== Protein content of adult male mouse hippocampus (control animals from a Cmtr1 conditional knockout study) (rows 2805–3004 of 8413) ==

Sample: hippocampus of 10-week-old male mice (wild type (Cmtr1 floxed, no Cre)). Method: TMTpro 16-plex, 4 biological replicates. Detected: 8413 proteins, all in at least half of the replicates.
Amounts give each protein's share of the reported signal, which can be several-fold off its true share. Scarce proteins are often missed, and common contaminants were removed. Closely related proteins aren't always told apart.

Lysocardiolipin acyltransferase 1 (Lclat1) [Q3UN02]: 70 ppm; Glutamate carboxypeptidase 2 (Folh1) [O35409]: 70 ppm; ATP synthase F(1) complex subunit delta, mitochondrial (Atp5f1d) [Q9D3D9]: 70 ppm; Succinate dehydrogenase [ubiquinone] cytochrome b small subunit, mitochondrial (Sdhd) [Q9CXV1]: 70 ppm; Phosphatidylinositol 3-kinase regulatory subunit alpha (Pik3r1) [P26450]: 70 ppm; Conserved oligomeric Golgi complex subunit 7 (Cog7) [Q3UM29]: 70 ppm; Receptor protein-tyrosine kinase (Epha7) [A2BDQ4]: 70 ppm; Programmed cell death protein 4 (Pdcd4) [Q61823]: 70 ppm; Trafficking protein particle complex subunit 12 (Trappc12) [Q8K2L8]: 70 ppm; Phospholipid phosphatase-related protein type 2 (Plppr2) [A0A087WQF0]: 70 ppm; BTB/POZ domain-containing protein 17 (Btbd17) [Q9DB72]: 70 ppm; Elongin-C (Eloc) [P83940]: 70 ppm.
Chromodomain-helicase-DNA-binding protein 2 (Chd2) [E9PZM4]: 70 ppm; Thymocyte nuclear protein 1 (Thyn1) [Q91YJ3]: 70 ppm; PRA1 family protein 2 (Praf2) [Q9JIG8]: 70 ppm; Fumarylacetoacetase (Fah) [P35505]: 70 ppm; Hepatoma-derived growth factor-related protein 2 (Hdgfl2) [Q3UMU9]: 70 ppm; Gamma-aminobutyric acid receptor subunit gamma-2 (Gabrg2) [P22723]: 69 ppm; Dynactin subunit 5 (Dctn5) [Q9QZB9]: 69 ppm; Potassium voltage-gated channel subfamily A member 2 (Kcna2) [P63141]: 69 ppm; 55 kDa erythrocyte membrane protein (Mpp1) [P70290]: 69 ppm; Ribosomal protein S6 kinase delta-1 (Rps6kc1) [Q8BLK9]: 69 ppm; Phosphodiesterase (Pde4b) [Q8VBU5]: 69 ppm; Thioredoxin domain-containing protein 5 (Txndc5) [E9PXX7]: 69 ppm.
ATP-dependent Clp protease ATP-binding subunit clpX-like, mitochondrial (Clpx) [Q6P8N8]: 69 ppm; 3-mercaptopyruvate sulfurtransferase (Mpst) [Q99J99]: 69 ppm; Serine/threonine-protein phosphatase 2A 56 kDa regulatory subunit beta isoform (Ppp2r5b) [Q6PD28]: 69 ppm; Soluble lamin-associated protein of 75 kDa (Fam169a) [Q5XG69]: 69 ppm; RWD domain-containing protein 1 (Rwdd1) [Q9CQK7]: 69 ppm; Muskelin (Mkln1) [O89050]: 69 ppm; Protein RCC2 (Rcc2) [Q8BK67]: 69 ppm; Gamma-glutamylcyclotransferase (Ggct) [Q9D7X8]: 69 ppm; Small ribosomal subunit protein eS27-like (Rps27l) [Q6ZWY3]: 69 ppm; PAT complex subunit CCDC47 (Ccdc47) [Q9D024]: 69 ppm; Mitochondrial-processing peptidase subunit beta (Pmpcb) [Q9CXT8]: 69 ppm; UV excision repair protein RAD23 homolog A (Rad23a) [P54726]: 69 ppm.
Regulating synaptic membrane exocytosis 2 (Rims2) [D9HP81]: 69 ppm; Aftiphilin (Aftph) [Q80WT5]: 69 ppm; AT-rich interactive domain-containing protein 1A (Arid1a) [A2BH40]: 69 ppm; Matrilin-4 (Matn4) [O89029]: 69 ppm; Transmembrane protein 94 (Tmem94) [Q7TSH8]: 69 ppm; Dendrin (Ddn) [Q80TS7]: 69 ppm; NADH-ubiquinone oxidoreductase chain 5 (Mtnd5) [P03921]: 69 ppm; Golgin subfamily A member 7B (GOLGA7B) [Q9D428]: 68 ppm; Gamma-aminobutyric acid receptor subunit alpha-3 (Gabra3) [P26049]: 68 ppm; Tyrosine-protein kinase BAZ1B (Baz1b) [Q9Z277]: 68 ppm; Glutamate receptor-interacting protein 1 (Grip1) [Q6GQT7]: 68 ppm; Neuroblastoma-amplified sequence (Nbas) [E9Q411]: 68 ppm.
RNA cytosine C(5)-methyltransferase NSUN2 (Nsun2) [Q1HFZ0]: 68 ppm; Protein odr-4 homolog (Odr4) [Q4PJX1]: 68 ppm; ATP-binding cassette, sub-family C (CFTR/MRP), member 8 (Abcc8) [B2RUS7]: 68 ppm; Prostamide/prostaglandin F synthase (Prxl2b) [Q9DB60]: 68 ppm; AP-3 complex subunit mu-1 (Ap3m1) [Q9JKC8]: 68 ppm; CDP-diacylglycerol--glycerol-3-phosphate 3-phosphatidyltransferase, mitochondrial (Pgs1) [Q8BHF7]: 68 ppm; Omega-amidase NIT2 (Nit2) [Q9JHW2]: 68 ppm; SAM and SH3 domain-containing protein 1 (Sash1) [P59808]: 68 ppm; Splicing factor 1 (Sf1) [D3YZC9]: 68 ppm; Serine/threonine-protein kinase Nek9 (Nek9) [Q8K1R7]: 68 ppm; Ubiquitin carboxyl-terminal hydrolase 39 (Usp39) [Q3TIX9]: 68 ppm; Serine/arginine-rich-splicing factor 10 (Srsf10) [Q3TFP0]: 68 ppm.
RNA-binding protein 10 (Rbm10) [Q99KG3]: 68 ppm; Spermatogenesis-defective protein 39 homolog (Vipas39) [Q8BGQ1]: 68 ppm; T-complex protein 11-like protein 1 (Tcp11l1) [Q8BTG3]: 68 ppm; Kinase non-catalytic C-lobe domain-containing protein 1 (Kndc1) [Q0KK55]: 68 ppm; Thioredoxin-related transmembrane protein 1 (Tmx1) [Q8VBT0]: 68 ppm; Optic atrophy 3 protein homolog (Opa3) [Q505D7]: 68 ppm; Small ribosomal subunit protein uS12 (Rps23) [P62267]: 68 ppm; Cytosolic carboxypeptidase 1 (Agtpbp1) [Q641K1]: 68 ppm; Alpha-mannosidase 2C1 (Man2c1) [Q91W89]: 68 ppm; Kynurenine--oxoglutarate transaminase 3 (Kyat3) [Q71RI9]: 68 ppm; Gamma-tubulin complex component 3 (Tubgcp3) [P58854]: 67 ppm; N-acyl-L-amino-acid amidohydrolase (Acy1) [A0A0R4J050]: 67 ppm.
Actin-binding protein WASF3 (Wasf3) [Q8VHI6]: 67 ppm; Endoplasmic reticulum transmembrane helix translocase (Atp13a1) [Q9EPE9]: 67 ppm; Tetraspanin-7 (Tspan7) [Q62283]: 67 ppm; Centrosomal protein of 97 kDa (Cep97) [Q9CZ62]: 67 ppm; ER membrane protein complex subunit 8 (Emc8) [O70378]: 67 ppm; Vesicle-associated membrane protein 7 (Vamp7) [P70280]: 67 ppm; Gamma-aminobutyric acid receptor subunit alpha-2 (Gabra2) [P26048]: 67 ppm; Ran-binding protein 6 (Ranbp6) [Q8BIV3]: 67 ppm; Alanine aminotransferase 2 (Gpt2) [Q8BGT5]: 67 ppm; Kelch-like protein 22 (Klhl22) [Q99JN2]: 67 ppm; Adenylosuccinate synthetase isozyme 1 (Adss1) [P28650]: 67 ppm; Phosphatidylinositol-3-phosphate phosphatase MTMR7 (Mtmr7) [Q9Z2C9]: 67 ppm.
Retinol-binding protein 1 (Rbp1) [Q00915]: 67 ppm; Nucleolysin TIAR (Tial1) [Q921W2]: 67 ppm; N-alpha-acetyltransferase 35, NatC auxiliary subunit (Naa35) [Q6PHQ8]: 67 ppm; Cytochrome b (Mt-Cyb) [P00158]: 67 ppm; Conserved oligomeric Golgi complex subunit 4 (Cog4) [Q8R1U1]: 67 ppm; Glutamate receptor ionotropic, kainate 3 (Grik3) [B1AS29]: 67 ppm; Origin recognition complex subunit 2 (Orc2) [Q60862]: 67 ppm; Rabenosyn-5 (Rbsn) [Q80Y56]: 67 ppm; 2-methoxy-6-polyprenyl-1,4-benzoquinol methylase, mitochondrial (Coq5) [Q9CXI0]: 67 ppm; Calcium/calmodulin-dependent protein kinase type 1 (Camk1) [Q91YS8]: 66 ppm; Potassium voltage-gated channel subfamily KQT member 3 (Kcnq3) [Q8K3F6]: 66 ppm; Gem-associated protein 5 (Gemin5) [E9PUU4]: 66 ppm.
Kinesin heavy chain isoform 5A (Kif5a) [P33175]: 66 ppm; Palmitoyl-protein thioesterase ABHD10, mitochondrial (Abhd10) [Q6PE15]: 66 ppm; Platelet-activating factor acetylhydrolase IB subunit alpha1 (Pafah1b3) [Q61205]: 66 ppm; Peroxisomal carnitine O-octanoyltransferase (Crot) [Q9DC50]: 66 ppm; Alpha-tubulin N-acetyltransferase 1 (Atat1) [Q8K341]: 66 ppm; VPS10 domain-containing receptor SorCS3 (Sorcs3) [Q8VI51]: 66 ppm; SH2/SH3 adapter protein Nck1 (Nck1) [Q99M51]: 66 ppm; Alanine aminotransferase 1 (Gpt) [Q8QZR5]: 66 ppm; NFX1-type zinc finger-containing protein 1 (Znfx1) [Q8R151]: 66 ppm; E3 ubiquitin-protein ligase MIB2 (Mib2) [Q8R516]: 66 ppm; Pituitary adenylate cyclase-activating polypeptide type I receptor (Adcyap1r1) [E9Q968]: 66 ppm; Ras and Rab interactor 1 (Rin1) [A0A2C9F2A2]: 66 ppm.
Dephospho-CoA kinase domain-containing protein (Dcakd) [Q8BHC4]: 66 ppm; Deoxynucleoside triphosphate triphosphohydrolase SAMHD1 (Samhd1) [Q60710]: 66 ppm; Atlastin-3 (Atl3) [Q91YH5]: 66 ppm; RNA-binding protein 25 (Rbm25) [B2RY56]: 66 ppm; SAP domain-containing ribonucleoprotein (Sarnp) [Q9D1J3]: 66 ppm; Ciliary neurotrophic factor receptor subunit alpha (Cntfr) [O88507]: 66 ppm; Trafficking protein particle complex subunit 5 (Trappc5) [Q9CQA1]: 66 ppm; E3 ubiquitin-protein ligase HECW1 (Hecw1) [Q8K4P8]: 66 ppm; Pre-mRNA-splicing factor 38B (Prpf38b) [Q80SY5]: 65 ppm; Large ribosomal subunit protein mL39 (Mrpl39) [Q9JKF7]: 65 ppm; GATOR2 complex protein MIOS (Mios) [Q8VE19]: 65 ppm; SLIT and NTRK-like protein 5 (Slitrk5) [Q810B7]: 65 ppm.
Metal transporter CNNM2 (Cnnm2) [Q3TWN3]: 65 ppm; Golgi-resident adenosine 3',5'-bisphosphate 3'-phosphatase (Bpnt2) [Q80V26]: 65 ppm; ADP-ribose glycohydrolase MACROD1 (Macrod1) [Q922B1]: 65 ppm; E3 ubiquitin-protein ligase BRE1A (Rnf20) [Q5DTM8]: 65 ppm; Microtubule-associated protein 1 light chain 3 beta (Map1lc3b) [Q9CQV6]: 65 ppm; Chloride intracellular channel protein 1 (Clic1) [Q9Z1Q5]: 65 ppm; THO complex subunit 2 (Thoc2) [B1AZI6]: 65 ppm; Isopentenyl-diphosphate Delta-isomerase 1 (Idi1) [P58044]: 65 ppm; Capping protein-inhibiting regulator of actin dynamics (Cracd) [Q5PR69]: 65 ppm; Small nuclear ribonucleoprotein Sm D3 (Snrpd3) [P62320]: 65 ppm; Anamorsin (Ciapin1) [Q8WTY4]: 65 ppm; RNA-binding protein 15 (Rbm15) [Q0VBL3]: 65 ppm.
Mothers against decapentaplegic homolog 4 (Smad4) [P97471]: 65 ppm; Vacuolar protein sorting-associated protein 33A (Vps33a) [Q9D2N9]: 65 ppm; WD repeat-containing protein 20 (Wdr20) [Q3UWE6]: 65 ppm; Tumor necrosis factor receptor superfamily member 21 (Tnfrsf21) [Q9EPU5]: 65 ppm; Thioredoxin-related transmembrane protein 2 (Tmx2) [Q9D710]: 65 ppm; Protein DEK (Dek) [Q7TNV0]: 65 ppm; PRKCA-binding protein (Pick1) [E9PUZ5]: 65 ppm; Voltage-dependent L-type calcium channel subunit beta-3 (Cacnb3) [P54285]: 65 ppm; Tubulin gamma-1 chain (Tubg1) [P83887]: 65 ppm; TBC1 domain family member 15 (Tbc1d15) [Q9CXF4]: 65 ppm; Alpha-taxilin (Txlna) [Q6PAM1]: 65 ppm; Integrin beta-1 (Itgb1) [P09055]: 65 ppm.
Transportin-3 (Tnpo3) [Q6P2B1]: 65 ppm; Carboxypeptidase (Ctsa) [G3X8T3]: 65 ppm; Cyclin-dependent kinase 17 (Cdk17) [Q8K0D0]: 65 ppm; Junctional adhesion molecule C (Jam3) [Q9D8B7]: 65 ppm; Protein OS-9 (Os9) [Q8K2C7]: 65 ppm; Actin-like protein 6B (Actl6b) [Q99MR0]: 65 ppm; DENN domain-containing protein 10 (Dennd10) [Q9D8N2]: 65 ppm; Transcription elongation factor A protein 1 (Tcea1) [P10711]: 65 ppm; Phosphatidylinositol 3-kinase regulatory subunit beta (Pik3r2) [O08908]: 64 ppm; Dual-specificity kinase (Dyrk1a) [F6U6X3]: 64 ppm; Axin interactor, dorsalization-associated protein (Aida) [Q8C4Q6]: 64 ppm; Rab proteins geranylgeranyltransferase component A (Chm) [A2AD03]: 64 ppm.
COMM domain-containing protein 8 (Commd8) [Q9CZG3]: 64 ppm; Anion exchange protein (Slc4a7) [F8VQC9]: 64 ppm; NHL repeat-containing protein 2 (Nhlrc2) [Q8BZW8]: 64 ppm; U4/U6 small nuclear ribonucleoprotein Prp4 (Prpf4) [Q9DAW6]: 64 ppm; Transmembrane and coiled-coil domains protein 1 (Tmcc1) [F8WJ98]: 64 ppm; Glutathione peroxidase 1 (Gpx1) [P11352]: 64 ppm; Glutathione S-transferase kappa 1 (Gstk1) [Q9DCM2]: 64 ppm; NADH dehydrogenase [ubiquinone] 1 alpha subcomplex subunit 12 (Ndufa12) [Q7TMF3]: 64 ppm; D-glutamate cyclase, mitochondrial (Dglucy) [E9QMK9]: 64 ppm; MAM domain-containing glycosylphosphatidylinositol anchor protein 2 (Mdga2) [P60755]: 64 ppm; DENN domain-containing protein 4B (Dennd4b) [Q3U1Y4]: 64 ppm; Nuclear receptor corepressor 1 (Ncor1) [E9Q2B2]: 64 ppm.
Dihydroorotate dehydrogenase (quinone), mitochondrial (Dhodh) [O35435]: 64 ppm; Geranylgeranyl transferase type-2 subunit beta (Rabggtb) [Q3TVF4]: 64 ppm; 28S ribosomal protein S29, mitochondrial (Dap3) [G3X9M0]: 64 ppm; Nuclear receptor-binding protein 2 (Nrbp2) [Q91V36]: 64 ppm; Mitogen-activated protein kinase kinase kinase 2 (Map3k2) [G5E8L8]: 64 ppm; ERO1-like protein alpha (Ero1a) [Q8R180]: 64 ppm; Small ribosomal subunit protein uS7m (Mrps7) [Q80X85]: 64 ppm; G-protein coupled receptor-associated sorting protein 1 (Gprasp1) [Q5U4C1]: 64 ppm; NHS-like protein 2 (Nhsl2) [B1AXH1]: 64 ppm; Arginyl-tRNA--protein transferase 1 (Ate1) [A0A1L1SQ41]: 63 ppm; Tubulin-specific chaperone cofactor E-like protein (Tbcel) [Q8C5W3]: 63 ppm; Vesicle transport through interaction with t-SNAREs homolog 1A (Vti1a) [Q5FWJ7]: 63 ppm.
Protein sidekick-2 (Sdk2) [Q6V4S5]: 63 ppm; 1-acyl-sn-glycerol-3-phosphate acyltransferase epsilon (Agpat5) [Q9D1E8]: 63 ppm; Charged multivesicular body protein 1a (Chmp1a) [Q921W0]: 63 ppm; 14 kDa phosphohistidine phosphatase (Phpt1) [Q9DAK9]: 63 ppm; Lysosome-associated membrane glycoprotein 1 (Lamp1) [P11438]: 63 ppm; Sec24-related gene family, member B (S. cerevisiae) (Sec24b) [Q80ZX0]: 63 ppm; Adenylyltransferase and sulfurtransferase MOCS3 (Mocs3) [A2BDX3]: 63 ppm; Parafibromin (Cdc73) [Q8JZM7]: 63 ppm; Membrane-associated guanylate kinase inverted 3 (Magi3) [G5E8T6]: 63 ppm; Histone H2AX (H2ax) [P27661]: 63 ppm; Serine/threonine-protein phosphatase 2A catalytic subunit alpha isoform (Ppp2ca) [P63330]: 63 ppm; Protein shisa-7 (Shisa7) [Q8C3Q5]: 63 ppm.
Janus kinase and microtubule-interacting protein 2 (Jakmip2) [D3YXK0]: 63 ppm; Myotrophin (Mtpn) [P62774]: 63 ppm; Tumor necrosis factor alpha-induced protein 8-like protein 3 (Tnfaip8l3) [Q3TBL6]: 63 ppm; Tryptophan 5-hydroxylase 2 (Tph2) [Q8CGV2]: 63 ppm; E3 ubiquitin-protein ligase DZIP3 (Dzip3) [Q7TPV2]: 63 ppm; Aldehyde dehydrogenase family 3 member B1 (Aldh3b1) [Q80VQ0]: 62 ppm; Complex I-9kD (Ndufv3) [Q3U422]: 62 ppm; Actin-binding LIM protein 3 (Ablim3) [Q69ZX8]: 62 ppm.